Homo sapiens Leucine zipper putative tumor suppressor 1 (LZTS1)

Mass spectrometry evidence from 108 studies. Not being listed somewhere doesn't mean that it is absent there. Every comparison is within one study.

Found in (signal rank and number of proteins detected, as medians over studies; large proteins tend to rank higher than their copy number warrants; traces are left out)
- OMM2.5 cells; no. 120 of 3400 (1 study)
- saliva; no. 440 of 1000 (1 study)
- K029A cells; no. 1100 of 6600 (1 study)
- prefrontal cortex; no. 1600 of 8500 (1 study)
- WM239A cells; no. 1600 of 7200 (1 study)
- MelJuSo cells; no. 1600 of 6700 (1 study)
- SK-MEL-28 cells; no. 1800 of 7000 (2 studies, 1500 to 2100)
- iPSC-derived astrocytes (Homo sapiens with JC polyomavirus); no. 2000 of 7600 (1 study)
- glioblastoma primary cells; no. 1300 of 3200 (1 study)
- lung; no. 2000 of 6600 (2 studies, 300 to 3700)
- 451Lu cells; no. 1600 of 4000 (1 study)
- OMM2.3 cells; no. 1500 of 3300 (1 study)
- skin tumor; no. 2200 of 6500 (1 study)
- KCNR cells; no. 2700 of 8700 (1 study)
- melanoma; no. 2500 of 7400 (2 studies, 2200 to 2800)
- perirhinal cortex; no. 2100 of 4900 (1 study)
- lentoid bodies; no. 2800 of 8700 (1 study)
- lymphoma cell lines; no. 3000 of 9100 (1 study)
- Mast97 cells; no. 2900 of 8700 (1 study)
- temporal lobe; no. 1900 of 3800 (1 study)
- SK-MEL-239 cells; no. 2300 of 4700 (1 study)
- induced neurons; no. 3000 of 7800 (2 studies, 2100 to 3900)
- MD55A3 cells; no. 3000 of 7700 (1 study)
- SaOS-2 cells; no. 2600 of 5400 (2 studies, 2200 to 3000)
- hippocampal graft (Homo sapiens with Mus musculus); no. 3100 of 7600 (1 study)
- COR-L24 cells; no. 3300 of 8500 (1 study)
- Jurkat cells; no. 3200 of 7500 (3 studies, 2800 to 5200)
- MAST109 cells; no. 3400 of 8700 (1 study)
- glioma stem cells; no. 3100 of 7000 (3 studies, 2000 to 3800)
- SK-N-BE(2)-C cells; no. 2600 of 4700 (1 study)
- MRC-5 cells (Homo sapiens with Simian adenovirus Y25 with Severe acute respiratory syndrome coronavirus 2); no. 3000 of 5900 (1 study)
- MRC-5 cells; no. 3000 of 5900 (1 study)
- SK-N-BE(2) cells; no. 3400 of 7600 (1 study)
- IGROV1 cells; no. 2900 of 5200 (1 study)
- cortical organoids; no. 3200 of 6100 (1 study)
- pancreatic tumor; no. 3800 of 8200 (2 studies, 3500 to 4100)
- entorhinal cortex; no. 2900 of 4800 (1 study)
- hippocampus; no. 3100 of 5300 (1 study)
- CA1 region of hippocampus; no. 3200 of 5300 (1 study)
- MEL202 R625G-DEG cells; no. 3900 of 7900 (1 study)
- MOLT-4 cells; no. 3100 of 5000 (1 study)
- SUM159PT cells; no. 3800 of 7200 (1 study)
- SK-MEL-2 cells; no. 3700 of 6600 (1 study)
- iPSC-derived neurons; no. 4000 of 7500 (4 studies, 1600 to 4500)
- cerebral cortex; no. 3500 of 5600 (1 study)
- LPS141 cells; no. 3800 of 6600 (1 study)
- NB1 cells; no. 4300 of 8300 (2 studies, 3200 to 5400)
- iPSC-derived neuronal cells; no. 4100 of 7600 (1 study)
- osteosarcoma cells; no. 4000 of 7100 (1 study)
- RD cells; no. 4200 of 7700 (2 studies, 3200 to 5300)
- white matter; no. 4000 of 6900 (1 study)
- temporal cortex; no. 3600 of 5300 (1 study)
- iPSC-derived dopaminergic neurons; no. 4700 of 8800 (1 study)
- head and neck squamous cell carcinoma tumor; no. 4900 of 9200 (1 study)
- iPSC-derived endothelial cells; no. 4200 of 6700 (1 study)
- TIG-3 cells; no. 4200 of 6700 (1 study)
- U2OS cells; no. 4700 of 8000 (1 study)
- embryonic stem cells; no. 5200 of 9300 (2 studies, 5100 to 5200)
- 1321N1 cells; no. 5600 of 11000 (1 study)
- SH-SY5Y cells; no. 5200 of 9000 (4 studies, 3300 to 5500)
- cerebral organoids; no. 4700 of 7300 (2 studies)
- GSC456 glioblastoma stem cells; no. 4800 of 7000 (1 study)
- induced pluripotent stem cells; no. 5200 of 8000 (4 studies, 4600 to 6000)
- iPSC-derived neural cells; no. 5400 of 8300 (1 study)
- embryoid bodies; no. 5800 of 9500 (1 study)
- HCT116 cells; no. 6400 of 11000 (1 study)
- HMC3 cells; no. 5600 of 8100 (2 studies, 5500 to 5600)
- iPSC-derived cardiomyocytes; no. 6500 of 11000 (1 study)
- foreskin fibroblasts; no. 5900 of 9000 (1 study)
- Huh7 cells; no. 6500 of 11000 (1 study)
- colorectal tumor; no. 6600 of 10000 (1 study)
- Merkel cell carcinoma xenograft tumor (Homo sapiens with Mus musculus); no. 7300 of 11000 (1 study)

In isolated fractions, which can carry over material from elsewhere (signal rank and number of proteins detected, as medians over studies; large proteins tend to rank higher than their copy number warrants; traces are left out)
- myoblasts, membranes; no. 500 of 3000 (1 study)
- brain, sarkosyl-insoluble fraction; no. 690 of 2500 (1 study)
- neuroblastoma xenograft, plasma membrane; no. 990 of 4400 (1 study)
- NB-EBC1 cells, plasma membrane; no. 1300 of 5000 (1 study)
- cerebral cortex, microvessels; no. 1400 of 6100 (1 study)
- retina, lysis buffer extract; no. 1300 of 4400 (1 study)
- angular gyrus, sarkosyl-insoluble fraction; no. 2100 of 7500 (1 study)

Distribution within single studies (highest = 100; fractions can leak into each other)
- skin cancer cell lines 100, bone cancer cell lines 56, central nervous system cancer cell lines 25, biliary tract cancer cell lines 21, down to pleura cancer cell lines 9
- TALL-104 cells 100, DND-41 cells 72, Kasumi-9 cells 60, COG-LL-394h cells 56, down to COG-LL-356h cells 10
- COR-L24 cells 100, TT cells 6, KYSE-270 cells 1, SU.86.86 cells 1
- SK-MEL-2 cells 100, LPS141 cells 91, Jurkat cells 21, SK-MEL-147 cells 17

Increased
- vemurafenib (24 h) vs untreated [human A375 melanoma cells]: 1.9x (n=3)
- 5 µM FRB44 vs untreated [patient-derived GNS166 glioma stem cells cultured as adherent neural stem cell cultures]: 1.7x (n=4)
- YRDC knockdown vs control knockdown, both in high threonine medium [human GSC456 glioblastoma stem cells]: 1.7x (n=4)
- Ngn2-induced neurons (18 days) vs hiPSCs [human hiPSC-derived Ngn2-induced neurons vs human hiPSCs]: 2.1x (n=2)
- day 1 vs day 0 of neuronal differentiation [H9 human embryonic stem cells differentiating into induced neurons by NGN2 induction]: 2.2x (n=2)
- day 2 vs day 0 of neuronal differentiation [H9 human embryonic stem cells differentiating into induced neurons by NGN2 induction]: 2.8x (n=2)
- day 4 vs day 0 of neuronal differentiation [H9 human embryonic stem cells differentiating into induced neurons by NGN2 induction]: 4.2x (n=2)
- day 6 vs day 0 of neuronal differentiation [H9 human embryonic stem cells differentiating into induced neurons by NGN2 induction]: 3.5x (n=2); this study has 3 more such comparisons
- pro-fibrotic conditions (no bFGF, higher seeding density) vs control (bFGF) [decellularized extracellular matrix deposited by iPSC-derived cardiac fibroblasts]: 2.9x (n=3)
- day 3 of neuronal differentiation vs undifferentiated iPSCs [human KOLF2.1J iPSCs differentiated into neurons in culture]: 8.7x (n=5)
- day 7 of neuronal differentiation vs undifferentiated iPSCs [human KOLF2.1J iPSCs differentiated into neurons in culture]: 5.7x (n=5)
- day 10 of neuronal differentiation vs undifferentiated iPSCs [human KOLF2.1J iPSCs differentiated into neurons in culture]: 6.7x (n=5)
- day 14 of neuronal differentiation vs undifferentiated iPSCs [human KOLF2.1J iPSCs differentiated into neurons in culture]: 4.9x (n=5); this study has 2 more such comparisons
- day 5 vs day 0 of doxycycline-induced NGN3 differentiation [human NGN3-inducible iPSC-derived neurons (NGN3m line) differentiated in culture]: quantified only in Day 5 (n=3)
- day 4 of differentiation vs day 0 iPSCs [human Ff-I01 iPSCs differentiated into hepatocyte-like cells in 2D culture]: 9x (n=2)
- day 7 of differentiation vs day 0 iPSCs [human Ff-I01 iPSCs differentiated into hepatocyte-like cells in 2D culture]: 2.3x (n=3)
- day 15 of differentiation vs day 0, wild type [human LUHMES cells differentiated towards neurons in culture]: quantified only in WT day 15 (n=3)
- IGF1 supplementation vs none, day 1 of differentiation [primary human myotubes differentiated in culture from skeletal muscle myoblasts in serum-free medium]: quantified only in +IGF1 day 1 (n=4)
- ALKAL2 (24 h) vs untreated [human NB1 neuroblastoma cells]: 2x (n=2)
- IFN-γ (24 h) vs no IFN-γ, both with negative control siRNA [human NCI-H1944 lung adenocarcinoma cells]: 2.1x (n=3)
- IFN-γ (48 h) vs no IFN-γ, both with negative control siRNA [human NCI-H1944 lung adenocarcinoma cells]: 1.5x (n=3)
- IFN-γ (24 h) vs no IFN-γ, both with PTP4A1 siRNA [human NCI-H1944 lung adenocarcinoma cells]: 2x (n=3)
- IFN-γ (48 h) vs no IFN-γ, both with PTP4A1 siRNA [human NCI-H1944 lung adenocarcinoma cells]: 1.4x (n=3)
- differentiated vs undifferentiated, wild type [human SH-SY5Y neuroblastoma cells]: quantified only in Diff WT (n=3)
- day 60 vs day 40 [intact dorsal forebrain-enriched telencephalic organoids grown from human H9 embryonic stem cells]: 1.5x (n=3)

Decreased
- riboflavin-deficient vs 1 µM riboflavin medium, 144 h [human A375 melanoma cells]: 2.5x (n=5)
- triple-negative breast tumor vs matched adjacent non-tumor tissue [surgically resected breast tissue from patients with triple-negative breast cancer]: 2.4x (n=9)
- development group (neonates and infants) vs children and adults [brain microvessels isolated from post-mortem human cortex]: 2.6x (n=10)
- Torin plus ATR inhibitor vs Torin alone [cultured human cells (FamB set)]: 1.6x (n=4)
- embryoid body differentiation vs undifferentiated stem cells [embryoid bodies differentiated from human H9 embryonic stem cells vs human H9 embryonic stem cells]: 1.4x (n=3)
- embryoid body differentiation vs undifferentiated stem cells [embryoid bodies differentiated from human HS980 embryonic stem cells vs human HS980 embryonic stem cells]: 1.9x (n=3)
- narciclasine (24 h) vs DMSO [human HMC3 microglial cells]: 1.6x (n=3)
- Torin2 (24 h) vs DMSO [human HMC3 microglial cells]: 2.4x (n=3)
- Inflachromene (5 days) vs untreated [proliferative early-passage human IMR90 lung fibroblasts]: 3.3x (n=3)
- day 17 of differentiation vs day 0 [human induced pluripotent stem cells differentiated into keratinocytes in culture]: 1.6x (n=5)
- day 17 of differentiation vs day 0 iPSCs [human Ff-I01 iPSCs differentiated into hepatocyte-like cells in 2D culture]: 2.6x (n=2)
- day 21 of differentiation vs day 0 iPSCs [human Ff-I01 iPSCs differentiated into hepatocyte-like cells in 2D culture]: 2.4x (n=3)
- chronic BRAF-inhibitor resistant vs parental, both DMSO-treated [human K029A melanoma cells]: 10x (n=3)
- day 10 vs day 1 of differentiation, with IGF1 [primary human myotubes differentiated in culture from skeletal muscle myoblasts in serum-free medium]: 2x (n=4)
- ALKAL2 with lorlatinib vs ALKAL2 alone, 24 h [human NB1 neuroblastoma cells]: 2.5x (n=2)
- day 3 vs day 0 of neuronal induction, 2D culture [human ReNcell neural stem cells differentiated into neurons]: 4.2x (n=2)
- day 8 vs day 0 of neuronal induction, 2D culture [human ReNcell neural stem cells differentiated into neurons]: 5.6x (n=2)
- day 18 vs day 0 of neuronal induction, 2D culture [human ReNcell neural stem cells differentiated into neurons]: 9.7x (n=2)
- day 3 vs day 0 of neuronal induction, 3D culture [human ReNcell neural stem cells differentiated into neurons]: 12x (n=2); this study has 2 more such comparisons
- day 120 vs day 90 [intact dorsal forebrain-enriched telencephalic organoids grown from human H9 embryonic stem cells]: 1.3x (n=3)
- 2% DMSO vs N2B27 medium without DMSO [human naive pluripotent stem cells differentiated in 2D culture toward trophectoderm]: 1.5x
- etoposide-resistant WERI-ETOR vs parental WERI-RB1 [human WERI-RB1 retinoblastoma cells]: 1.6x (n=5)

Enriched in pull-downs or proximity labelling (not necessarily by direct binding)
- wild-type KRAS PhastID pull-down vs no-bait control [PhastID proximity-labeling streptavidin pull-downs from human A549 cells]: quantified only in KRAS WT bait (n=3)
- KRAS G12C PhastID pull-down vs no-bait control [PhastID proximity-labeling streptavidin pull-downs from human A549 cells]: quantified only in KRAS G12C bait (n=3)
- KRAS G12D PhastID pull-down vs no-bait control [PhastID proximity-labeling streptavidin pull-downs from human A549 cells]: quantified only in KRAS G12D bait (n=3)
- KRAS G12V PhastID pull-down vs no-bait control [PhastID proximity-labeling streptavidin pull-downs from human A549 cells]: quantified only in KRAS G12V bait (n=3)
- PLK1-3HA pull-down vs control pull-down [anti-HA pull-downs from human cultured cells arrested in mitosis with nocodazole and treated with BI-2536]: quantified only in PLK1-3HA (n=6)
- GFP-NRBP1 pull-down vs wild-type cells (no GFP), untreated [anti-GFP pull-downs from human HEK293 cells]: quantified only in GFP-NRBP1 untreated (n=5, technical repeats)
- EGFP-MAST1 truncation mast27 pull-down vs EGFP alone [GFP-Trap pull-downs from human HEK293 cells overexpressing EGFP-tagged constructs]: quantified only in MAST1 trunc 27 (n=3)
- EGFP-MAST1 truncation mast116 pull-down vs EGFP alone [GFP-Trap pull-downs from human HEK293 cells overexpressing EGFP-tagged constructs]: quantified only in MAST1 trunc 116 (n=3)
- EGFP-MAST1 truncation mast168 pull-down vs EGFP alone [GFP-Trap pull-downs from human HEK293 cells overexpressing EGFP-tagged constructs]: quantified only in MAST1 trunc 168 (n=3)
- surface-biotinylated capture vs control capture, hypoxia [streptavidin pull-downs from patient-derived glioblastoma culture U3017MG]: quantified only in Surface hypoxia (n=3)
- endocytosed biotinylated capture vs control capture, hypoxia [streptavidin pull-downs from patient-derived glioblastoma culture U3017MG]: quantified only in Endocytosed hypoxia (n=3)
- TurboID-MAFG proximity labeling vs TurboID-NLS control [streptavidin pull-downs of biotinylated proteins from human WM164 melanoma cells expressing TurboID]: 2.3x (n=3)

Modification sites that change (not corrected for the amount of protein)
- S209 phosphorylation (Q9Y250): 10% serum (10 min) vs untreated [human cardiac myocytes (HCM) in culture]: 2.2x lower (n=4)
- S209 phosphorylation (Q9Y250): 10% serum (10 min) vs untreated [human ML-1 cells]: 3.2x lower (n=4)
- S209 phosphorylation (Q9Y250): 1 day vs 0 min of differentiation [human pluripotent stem cells differentiating into cerebral organoids]: 1.4x lower (n=4)
- S209 phosphorylation (Q9Y250): 4 days vs 0 min of differentiation [human pluripotent stem cells differentiating into cerebral organoids]: 1.3x lower (n=4)
- S231 phosphorylation (Q9Y250): 30 min anti-IgM stimulation vs unstimulated, both with DMSO solvent [human BL-2 Burkitt lymphoma cells]: 2x higher (n=2)
- S233 phosphorylation (Q9Y250): 30 min anti-IgM stimulation vs unstimulated, both with DMSO solvent [human BL-2 Burkitt lymphoma cells]: 1.5x lower (n=2)
- S233 phosphorylation (Q9Y250): 10% serum (10 min) vs untreated [human cardiac myocytes (HCM) in culture]: 1.9x lower (n=4)
- S233 phosphorylation (Q9Y250): activation for 15 min vs unstimulated [human Jurkat T cells]: 1.8x lower (n=3)
- S233 phosphorylation (Q9Y250): activation for 6 h vs unstimulated [human Jurkat T cells]: 1.8x lower (n=3)
- S233 phosphorylation (Q9Y250): 10% serum (10 min) vs untreated [human ML-1 cells]: 1.8x lower (n=4)
- S233 phosphorylation (Q9Y250): 1 day vs 0 min of differentiation [human pluripotent stem cells differentiating into cerebral organoids]: 1.8x lower (n=4)
- S254 phosphorylation (Q9Y250): 30 min anti-IgM stimulation vs unstimulated, both with DMSO solvent [human BL-2 Burkitt lymphoma cells]: 1.9x higher (n=2)
- S254 phosphorylation (Q9Y250): 10% serum (10 min) vs untreated [human cardiac myocytes (HCM) in culture]: 8.4x lower (n=4)
- S254 phosphorylation (Q9Y250): 10% serum (10 min) vs untreated [human ML-1 cells]: 2.3x lower (n=4)
- S38 phosphorylation (Q9Y250): 30 min anti-IgM stimulation vs unstimulated, both with DMSO solvent [human BL-2 Burkitt lymphoma cells]: 1.8x higher (n=2)
- S47 phosphorylation (Q9Y250): 10% serum (10 min) vs untreated [human cardiac myocytes (HCM) in culture]: 2.5x lower (n=4)
- S50 phosphorylation (Q9Y250): 30 min anti-IgM stimulation vs unstimulated, both with DMSO solvent [human BL-2 Burkitt lymphoma cells]: 1.4x higher (n=2)
- S50 phosphorylation (Q9Y250): 10% serum (10 min) vs untreated [human cardiac myocytes (HCM) in culture]: 1.8x higher (n=4)